ABCB8 – Mitochondrial potassium channel ATP-binding subunit in Bos taurus

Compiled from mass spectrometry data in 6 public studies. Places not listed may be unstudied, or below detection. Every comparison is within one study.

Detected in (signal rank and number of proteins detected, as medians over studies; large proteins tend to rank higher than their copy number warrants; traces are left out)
- kidney [no. 980 of 5200 (1 study)]
- sperm [no. 1200 of 2000 (2 studies, 1000 to 1300)]
- arcuate nucleus [no. 1900 of 4300 (1 study)]
- granulosa cells [no. 2500 of 4100 (1 study)]

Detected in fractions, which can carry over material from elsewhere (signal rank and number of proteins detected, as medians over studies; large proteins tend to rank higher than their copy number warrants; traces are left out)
- heart, mitochondria [no. 610 of 3500 (1 study)]